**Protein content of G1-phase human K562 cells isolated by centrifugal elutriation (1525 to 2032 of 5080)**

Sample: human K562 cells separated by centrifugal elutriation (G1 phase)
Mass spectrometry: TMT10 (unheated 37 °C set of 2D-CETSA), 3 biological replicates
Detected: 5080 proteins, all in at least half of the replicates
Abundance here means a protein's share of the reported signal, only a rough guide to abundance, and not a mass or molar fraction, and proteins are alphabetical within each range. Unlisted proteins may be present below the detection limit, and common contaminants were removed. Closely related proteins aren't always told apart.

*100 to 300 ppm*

| gene name | accession |
| --- | --- |
| AARS2 | Q5JTZ9 |
| AARSD1 | Q9BTE6 |
| ABI1 | Q8IZP0 |
| ACADS | P16219 |
| ACADSB | P45954 |
| ACAP2 | Q15057 |
| ACBD3 | Q9H3P7 |
| ACP1 | P24666 |
| ACYP1 | P07311 |
| ADD3 | Q9UEY8 |
| ADI1 | Q9BV57 |
| ADNP | Q9H2P0 |
| ADRM1 | Q16186 |
| AFG3L2 | Q9Y4W6 |
| AGFG1 | P52594 |
| AIP | O00170 |
| AK4 | P27144 |
| AKR7A2 | O43488 |
| ALYREF | Q86V81 |
| AMPD2 | Q01433 |
| ANAPC7 | Q9UJX3 |
| ANKHD1 | Q8IWZ3 |
| ANP32E | Q9BTT0 |
| AP3M1 | Q9Y2T2 |
| APMAP | Q9HDC9 |
| ARF3 | P61204 |
| ARHGAP35 | Q9NRY4 |
| ARHGDIB | P52566 |
| ARID3B | Q8IVW6 |
| ARL2 | P36404 |
| ARL3 | P36405 |
| ARMC8 | Q8IUR7 |
| ARMT1 | Q9H993 |
| ARPC5L | Q9BPX5 |
| ATG3 | Q9NT62 |
| ATP2A2 | P16615 |
| ATP5IF1 | Q9UII2 |
| ATP6V0D1 | P61421 |
| ATP6V1D | Q9Y5K8 |
| AVL9 | Q8NBF6 |
| BAX | Q07812 |
| BAZ1A | Q9NRL2 |
| BAZ1B | Q9UIG0 |
| BCAT2 | O15382 |
| BCR | P11274 |
| BRAP | Q7Z569 |
| BRAT1 | Q6PJG6 |
| BRCC3 | P46736 |
| BRD8 | Q9H0E9 |
| BROX | Q5VW32 |
| BSG | P35613 |
| BTF3L4 | Q96K17 |
| CAMSAP1 | Q5T5Y3 |
| CAPN7 | Q9Y6W3 |
| CAPNS1 | P04632 |
| CBFA2T3 | O75081 |
| CCDC12 | Q8WUD4 |
| CCDC124 | Q96CT7 |
| CCDC25 | Q86WR0 |
| CCDC43 | Q96MW1 |
| CCDC50 | Q8IVM0 |
| CCDC93 | Q567U6 |
| CCNB1 | P14635 |
| CCZ1B | P86790 |
| CD63 | P08962 |
| CDC123 | O75794 |
| CDC45 | O75419 |
| CDK12 | Q9NYV4 |
| CEBPZ | Q03701 |
| CEP43 | O95684 |
| CFAP298 | P57076 |
| CHAMP1 | Q96JM3 |
| CHMP1B | Q7LBR1 |
| CHMP7 | Q8WUX9 |
| CIRBP | Q14011 |
| CLIC4 | Q9Y696 |
| CLTB | P09497 |
| CMAS | Q8NFW8 |
| CMIP | Q8IY22 |
| CNN1 | P51911 |
| CNOT2 | Q9NZN8 |
| CNOT3 | O75175 |
| CNPY2 | Q9Y2B0 |
| CNPY3 | Q9BT09 |
| COA7 | Q96BR5 |
| COG4 | Q9H9E3 |
| COPS8 | Q99627 |
| COX5A | P20674 |
| COX6B1 | P14854 |
| CPPED1 | Q9BRF8 |
| CRK | P46108 |
| CRYZL1 | O95825 |
| CSNK1A1 | P48729 |
| CSNK2A2 | P19784 |
| CTBP1 | Q13363 |
| CTH | P32929 |
| CTSC | P53634 |
| CUTA | O60888 |
| CUX1 | P39880 |
| CWF19L1 | Q69YN2 |
| CYB5R3 | P00387 |
| DARS2 | Q6PI48 |
| DBR1 | Q9UK59 |
| DCAF7 | P61962 |
| DCK | P27707 |
| DCUN1D1 | Q96GG9 |
| DCXR | Q7Z4W1 |
| DDTL | A6NHG4 |
| DDX23 | Q9BUQ8 |
| DDX24 | Q9GZR7 |
| DHPS | P49366 |
| DHX36 | Q9H2U1 |
| DIABLO | Q9NR28 |
| DIDO1 | Q9BTC0 |
| DIMT1 | Q9UNQ2 |
| DIP2B | Q9P265 |
| DKC1 | O60832 |
| DLGAP4 | Q9Y2H0 |
| DOCK8 | Q8NF50 |
| DOHH | Q9BU89 |
| DPH5 | Q9H2P9 |
| DPYSL2 | Q16555 |
| DTD1 | Q8TEA8 |
| DUS3L | Q96G46 |
| DYNC1I2 | Q13409 |
| DYNC1LI2 | O43237 |
| ECHDC1 | Q9NTX5 |
| EDC3 | Q96F86 |
| EED | O75530 |
| EHBP1L1 | Q8N3D4 |
| EIF1 | P41567 |
| EIF2AK2 | P19525 |
| ELAVL1 | Q15717 |
| ELP3 | Q9H9T3 |
| EML3 | Q32P44 |
| ERAP1 | Q9NZ08 |
| ERC1 | Q8IUD2 |
| ERCC2 | P18074 |
| ERCC6L | Q2NKX8 |
| ESF1 | Q9H501 |
| ESS2 | Q96DF8 |
| EWSR1 | Q01844 |
| EXOC1 | Q9NV70 |
| EXOC2 | Q96KP1 |
| EXOSC1 | Q9Y3B2 |
| EXOSC2 | Q13868 |
| EXOSC9 | Q06265 |
| FAH | P16930 |
| FANCI | Q9NVI1 |
| FBL | P22087 |
| FHL3 | Q13643 |
| FKBP15 | Q5T1M5 |
| FKBP1A | P62942 |
| FXR1 | P51114 |
| GAK | O14976 |
| GALK1 | P51570 |
| GCLM | P48507 |
| GDI1 | P31150 |
| GEMIN4 | P57678 |
| GFUS | Q13630 |
| GGA2 | Q9UJY4 |
| GINS4 | Q9BRT9 |
| GMDS | O60547 |
| GNB1 | P62873 |
| GNL1 | P36915 |
| GORASP2 | Q9H8Y8 |
| GPHN | Q9NQX3 |
| GPKOW | Q92917 |
| GRIPAP1 | Q4V328 |
| GRK2 | P25098 |
| GTF2B | Q00403 |
| GTF3C3 | Q9Y5Q9 |
| GTF3C5 | Q9Y5Q8 |
| GTPBP4 | Q9BZE4 |
| H1-5 | P16401 |
| HADH | Q16836 |
| HBQ1 | P09105 |
| HCCS | P53701 |
| HDAC1 | Q13547 |
| HDGFL2 | Q7Z4V5 |
| HGH1 | Q9BTY7 |
| HIC2 | Q96JB3 |
| HINT1 | P49773 |
| HMCES | Q96FZ2 |
| HMGB3 | O15347 |
| HMGCL | P35914 |
| HMGN2 | P05204 |
| HNRNPH3 | P31942 |
| HPCAL1 | P37235 |
| HPF1 | Q9NWY4 |
| HSP90AB4P | Q58FF6 |
| HTATIP2 | Q9BUP3 |
| IGBP1 | P78318 |
| INTS3 | Q68E01 |
| IPO11 | Q9UI26 |
| IRAK4 | Q9NWZ3 |
| IRF2BP1 | Q8IU81 |
| IRGQ | Q8WZA9 |
| ISOC1 | Q96CN7 |
| ISYNA1 | Q9NPH2 |
| ITGB1 | P05556 |
| KAT8 | Q9H7Z6 |
| KDM3B | Q7LBC6 |
| KIAA1143 | Q96AT1 |
| KIF20B | Q96Q89 |
| KIF21A | Q7Z4S6 |
| KMT2D | O14686 |
| KPNA3 | O00505 |
| KYAT3 | Q6YP21 |
| LACTB2 | Q53H82 |
| LAMP1 | P11279 |
| LANCL1 | O43813 |
| LBR | Q14739 |
| LDB1 | Q86U70 |
| LMNB2 | Q03252 |
| LRPAP1 | P30533 |
| LSM1 | O15116 |
| LSM4 | Q9Y4Z0 |
| LTN1 | O94822 |
| LYPLA1 | O75608 |
| MACROD1 | Q9BQ69 |
| MAD1L1 | Q9Y6D9 |
| MAGEC1 | O60732 |
| MAP2K1 | Q02750 |
| MAPK14 | Q16539 |
| MAPK8 | P45983 |
| MAPKAPK2 | P49137 |
| MARK3 | P27448 |
| MAT2B | Q9NZL9 |
| MBD3 | O95983 |
| ME1 | P48163 |
| ME2 | P23368 |
| MEPCE | Q7L2J0 |
| MESD | Q14696 |
| METTL2B | Q6P1Q9 |
| METTL5 | Q9NRN9 |
| MIEN1 | Q9BRT3 |
| MIF | P14174 |
| MINPP1 | Q9UNW1 |
| MIX23 | Q4VC31 |
| MKLN1 | Q9UL63 |
| MMS19 | Q96T76 |
| MNAT1 | P51948 |
| MOB1B | Q7L9L4 |
| MPI | P34949 |
| MPST | P25325 |
| MRPL11 | Q9Y3B7 |
| MRPL15 | Q9P015 |
| MRPL39 | Q9NYK5 |
| MRPS23 | Q9Y3D9 |
| MRPS26 | Q9BYN8 |
| MRPS27 | Q92552 |
| MRPS31 | Q92665 |
| MRTO4 | Q9UKD2 |
| MSI2 | Q96DH6 |
| MTHFR | P42898 |
| MTHFS | P49914 |
| MTIF2 | P46199 |
| MVK | Q03426 |
| MYDGF | Q969H8 |
| MYO18A | Q92614 |
| MYO9B | Q13459 |
| NAA35 | Q5VZE5 |
| NAPA | P54920 |
| NARS2 | Q96I59 |
| NAT10 | Q9H0A0 |
| NAXE | Q8NCW5 |
| NCDN | Q9UBB6 |
| NCK1 | P16333 |
| NCOR1 | O75376 |
| NCOR2 | Q9Y618 |
| NDUFS1 | P28331 |
| NDUFV2 | P19404 |
| NECAP2 | Q9NVZ3 |
| NEK9 | Q8TD19 |
| NHLRC2 | Q8NBF2 |
| NIF3L1 | Q9GZT8 |
| NIT2 | Q9NQR4 |
| NLE1 | Q9NVX2 |
| NLN | Q9BYT8 |
| NMI | Q13287 |
| NMRAL1 | Q9HBL8 |
| NOB1 | Q9ULX3 |
| NOC2L | Q9Y3T9 |
| NQO1 | P15559 |
| NQO2 | P16083 |
| NTMT1 | Q9BV86 |
| NUDCD2 | Q8WVJ2 |
| NUDT4 | Q9NZJ9 |
| NUDT9 | Q9BW91 |
| NUP43 | Q8NFH3 |
| NUP62 | P37198 |
| OGFR | Q9NZT2 |
| OSBP | P22059 |
| OSGEP | Q9NPF4 |
| P4HA1 | P13674 |
| PAAF1 | Q9BRP4 |
| PABPN1 | Q86U42 |
| PAFAH1B2 | P68402 |
| PDCD10 | Q9BUL8 |
| PDCD4 | Q53EL6 |
| PDLIM4 | P50479 |
| PDLIM7 | Q9NR12 |
| PDS5B | Q9NTI5 |
| PDXP | Q96GD0 |
| PEX19 | P40855 |
| PHPT1 | Q9NRX4 |
| PIK3C3 | Q8NEB9 |
| PIN1 | Q13526 |
| PIN4 | Q9Y237 |
| PIP4K2B | P78356 |
| PIP4K2C | Q8TBX8 |
| PITPNA | Q00169 |
| PKP3 | Q9Y446 |
| PLAA | Q9Y263 |
| PLBD2 | Q8NHP8 |
| PLD3 | Q8IV08 |
| PLOD1 | Q02809 |
| PML | P29590 |
| PMS2 | P54278 |
| PNN | Q9H307 |
| POLDIP2 | Q9Y2S7 |
| POLR1C | O15160 |
| POLR1G | O15446 |
| POLR2C | P19387 |
| POLR2G | P62487 |
| POLR3C | Q9BUI4 |
| POLRMT | O00411 |
| POMP | Q9Y244 |
| POR | P16435 |
| PPIL4 | Q8WUA2 |
| PPP1CA | P62136 |
| PPP1R2 | P41236 |
| PPP1R8 | Q12972 |
| PPP4C | P60510 |
| PPP4R1 | Q8TF05 |
| PPT1 | P50897 |
| PPWD1 | Q96BP3 |
| PRCC | Q92733 |
| PRCP | P42785 |
| PREPL | Q4J6C6 |
| PRIM2 | P49643 |
| PRKAR1A | P10644 |
| PRP4K | Q13523 |
| PRPF31 | Q8WWY3 |
| PRPF39 | Q86UA1 |
| PRRC1 | Q96M27 |
| PSMB6 | P28072 |
| PSPH | P78330 |
| PTCD3 | Q96EY7 |
| PTK2 | Q05397 |
| PUS7L | Q9H0K6 |
| PWP1 | Q13610 |
| QNG1 | Q5T6V5 |
| QRSL1 | Q9H0R6 |
| RAB10 | P61026 |
| RABGEF1 | Q9UJ41 |
| RABL6 | Q3YEC7 |
| RAD23A | P54725 |
| RAE1 | P78406 |
| RALA | P11233 |
| RANBP9 | Q96S59 |
| RAVER1 | Q8IY67 |
| RBBP5 | Q15291 |
| RBBP6 | Q7Z6E9 |
| RBM25 | P49756 |
| RDH13 | Q8NBN7 |
| REEP6 | Q96HR9 |
| REPS1 | Q96D71 |
| RFC3 | P40938 |
| RGS10 | O43665 |
| RIOK1 | Q9BRS2 |
| RMDN1 | Q96DB5 |
| RNASEH2A | O75792 |
| RNASEH2B | Q5TBB1 |
| RNF113A | O15541 |
| RNF213 | Q63HN8 |
| RNGTT | O60942 |
| RPA3 | P35244 |
| RPE | Q96AT9 |
| RPL27 | P61353 |
| RPL27A | P46776 |
| RPL29 | P47914 |
| RPL36A | P83881 |
| RPL37A | P61513 |
| RPP30 | P78346 |
| RPRD1B | Q9NQG5 |
| RPS26 | P62854 |
| RPS27 | P42677 |
| RPS28 | P62857 |
| RPS29 | P62273 |
| RPTOR | Q8N122 |
| RPUSD2 | Q8IZ73 |
| RRAGC | Q9HB90 |
| RSU1 | Q15404 |
| RTF2 | Q9BY42 |
| RTN3 | O95197 |
| RUFY1 | Q96T51 |
| SAAL1 | Q96ER3 |
| SAFB | Q15424 |
| SAR1A | Q9NR31 |
| SCAF11 | Q99590 |
| SCRIB | Q14160 |
| SDSL | Q96GA7 |
| SEC16A | O15027 |
| SEC24B | O95487 |
| SEPTIN6 | Q14141 |
| SEPTIN8 | Q92599 |
| SETD2 | Q9BYW2 |
| SETD3 | Q86TU7 |
| SETDB1 | Q15047 |
| SH3GL1 | Q99961 |
| SIPA1 | Q96FS4 |
| SKA1 | Q96BD8 |
| SKIC8 | Q9GZS3 |
| SLC25A13 | Q9UJS0 |
| SLC25A3 | Q00325 |
| SLC25A5 | P05141 |
| SLC4A1AP | Q9BWU0 |
| SMAP1 | Q8IYB5 |
| SMARCD2 | Q92925 |
| SMU1 | Q2TAY7 |
| SNCG | O76070 |
| SNF8 | Q96H20 |
| SNRPA | P09012 |
| SNRPC | P09234 |
| SNRPD1 | P62314 |
| SNRPGP15 | A8MWD9 |
| SNX3 | O60493 |
| SNX6 | Q9UNH7 |
| SPAG5 | Q96R06 |
| SPAST | Q9UBP0 |
| SPC25 | Q9HBM1 |
| SPR | P35270 |
| SRP14 | P37108 |
| SRSF3 | P84103 |
| SSRP1 | Q08945 |
| STAM | Q92783 |
| STAMBP | O95630 |
| STRN | O43815 |
| STUB1 | Q9UNE7 |
| STXBP2 | Q15833 |
| SUPV3L1 | Q8IYB8 |
| TAB1 | Q15750 |
| TBC1D13 | Q9NVG8 |
| TBC1D23 | Q9NUY8 |
| TBC1D5 | Q92609 |
| TBCC | Q15814 |
| TBK1 | Q9UHD2 |
| TBPL1 | P62380 |
| TDP2 | O95551 |
| TELO2 | Q9Y4R8 |
| TIA1 | P31483 |
| TIAL1 | Q01085 |
| TJP2 | Q9UDY2 |
| TLK1 | Q9UKI8 |
| TMEM33 | P57088 |
| TMOD1 | P28289 |
| TMX1 | Q9H3N1 |
| TOP1 | P11387 |
| TOR1AIP1 | Q5JTV8 |
| TOR3A | Q9H497 |
| TRAF2 | Q12933 |
| TRIP12 | Q14669 |
| TRMT1L | Q7Z2T5 |
| TRMT5 | Q32P41 |
| TSC22D4 | Q9Y3Q8 |
| TTK | P33981 |
| TWF1 | Q12792 |
| TXLNG | Q9NUQ3 |
| TXNDC12 | O95881 |
| TXNDC17 | Q9BRA2 |
| TXNDC9 | O14530 |
| TXNL4A | P83876 |
| U2AF1 | Q01081 |
| UBE2S | Q16763 |
| UBE2V1 | Q13404 |
| UBE4B | O95155 |
| UBFD1 | O14562 |
| UBXN7 | O94888 |
| UCHL3 | P15374 |
| UCK2 | Q9BZX2 |
| UFL1 | O94874 |
| UGDH | O60701 |
| UQCRC1 | P31930 |
| USP16 | Q9Y5T5 |
| USP3 | Q9Y6I4 |
| USP8 | P40818 |
| UTP25 | Q68CQ4 |
| VAPA | Q9P0L0 |
| VAV1 | P15498 |
| VPS11 | Q9H270 |
| VPS29 | Q9UBQ0 |
| VPS33A | Q96AX1 |
| WASF2 | Q9Y6W5 |
| WASHC5 | Q12768 |
| WDR26 | Q9H7D7 |
| WDR48 | Q8TAF3 |
| WDR70 | Q9NW82 |
| WTAP | Q15007 |
| YOD1 | Q5VVQ6 |
| ZC3H11A | O75152 |
| ZC3H4 | Q9UPT8 |
| ZC3HC1 | Q86WB0 |
| ZMYM4 | Q5VZL5 |
| ZNF609 | O15014 |
| ZNRD2 | O60232 |
| ZYG11B | Q9C0D3 |